# BAHCC1 BAH and coiled-coil domain-containing protein 1 in Homo sapiens

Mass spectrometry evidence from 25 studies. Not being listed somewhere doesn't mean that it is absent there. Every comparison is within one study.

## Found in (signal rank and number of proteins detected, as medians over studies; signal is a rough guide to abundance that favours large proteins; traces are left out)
- lymph node | no. 170 of 2000 (1 study)
- pancreatic stellate cells | no. 120 of 1000 (1 study)
- thyroid | no. 290 of 1900 (1 study)
- U-87 MG cells | no. 2900 of 7400 (1 study)
- Mast97 cells | no. 3700 of 8700 (1 study)
- MAST109 cells | no. 3700 of 8700 (1 study)
- DKFZ-BT40 cells | no. 3300 of 5600 (1 study)
- KCNR cells | no. 4100 of 8700 (1 study)
- DKFZ-BT66 cells | no. 3400 of 5700 (1 study)
- SEM cells | no. 4200 of 8100 (1 study)
- SH-SY5Y cells | no. 4800 of 9000 (2 studies, 3900 to 5600)
- lymphoma cell lines | no. 6200 of 9100 (1 study)

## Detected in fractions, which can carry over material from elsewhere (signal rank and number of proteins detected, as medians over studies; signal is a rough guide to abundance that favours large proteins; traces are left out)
- skin fibroblasts, extracellular vesicles | no. 83 of 520 (1 study)

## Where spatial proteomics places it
- nucleus | NCI-H2009 cells, NCI-H727 cells
- centrosome | HEK293 cells

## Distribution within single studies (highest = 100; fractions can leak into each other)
- NALL-1 cells 100, COG-LL-402h cells 75, Kasumi-9 cells 72, ALL-PO cells 68, down to RPMI-8402 cells 21

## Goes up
- human Calu-3 lung adenocarcinoma cells; ancestral SARS-CoV-2 (7 days) vs UV-inactivated ancestral virus: 1.4-fold (n=3)
- differentiated epithelial cells of human colon organoids grown in vitro vs stem cells of human colon organoids grown in vitro; differentiated cells vs stem cells: 1.9-fold (n=3)
- human MCF7 breast cancer cells; tamoxifen-resistant (TAMR) vs parental, both serum-starved and unstimulated: 1.6-fold (n=3)

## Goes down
- human HEK293 wild-type cells; hypoxia (1% O2, 1 week) vs normoxia (21% O2): quantified only in Normoxia (n=3)
- human HEK cells with inducible His-tagged SPG7; doxycycline-induced SPG7 E409Q vs uninduced (DMSO): 1.9-fold (n=5)
- human HEK293T cells; MG132 vs DMSO in cysteine-free medium: 1.9-fold (n=4)
- human NCI-H660 cells; compound T (48 h) vs DMSO: quantified only in H660 DMSO (n=3)
- human SU-DHL-6 diffuse large B cell lymphoma cells; EZH2 inhibitor vs DMSO: 1.7-fold (n=4)
- human SU-DHL-6 diffuse large B cell lymphoma cells; DOT1L inhibitor plus EZH2 inhibitor vs DMSO: 1.5-fold (n=4)

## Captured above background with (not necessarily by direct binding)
- streptavidin pull-downs of biotinylated proteins from human HEK293 (Flp-In T-REx) cells expressing PSMA4-miniTurbo vs streptavidin pull-downs of biotinylated proteins from human HEK293 (Flp-In T-REx) cells expressing miniTurbo alone; PSMA4-miniTurbo pull-down vs miniTurbo-only control pull-down, both untreated: 2.7-fold (n=4)
- streptavidin pull-downs of biotinylated proteins from human HEK293T cells expressing miniTurbo fusions; ZNF746 miniTurbo pull-down (DMSO) vs NLS-miniTurbo control: quantified only in ZNF746 DMSO (n=3)
- human NCI-H69 small cell lung cancer cells; EZH2 ProtA-TurboID vs IgG control, after DMSO: 2.5-fold (n=3)

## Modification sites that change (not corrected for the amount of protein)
- S1717 phosphorylation (Q9P281): human PANC-1 pancreatic carcinoma cells; vvDD-IL2 vaccinia virus infection vs mock: 1.6-fold lower (n=4)
- S1718 phosphorylation (Q9P281): human PANC-1 pancreatic carcinoma cells; vvDD-IL2 vaccinia virus infection vs mock: 1.6-fold lower (n=4)
- S2075 phosphorylation (Q9P281): human ML-1 cells; 10% serum (10 min) vs untreated: 2.5-fold higher (n=4)
- S2248 phosphorylation (Q9P281): human PANC-1 pancreatic carcinoma cells; vvDD-IL2 vaccinia virus infection vs mock: 2-fold lower (n=4)
- T2247 phosphorylation (Q9P281): human PANC-1 pancreatic carcinoma cells; vvDD-IL2 vaccinia virus infection vs mock: 1.6-fold lower (n=4)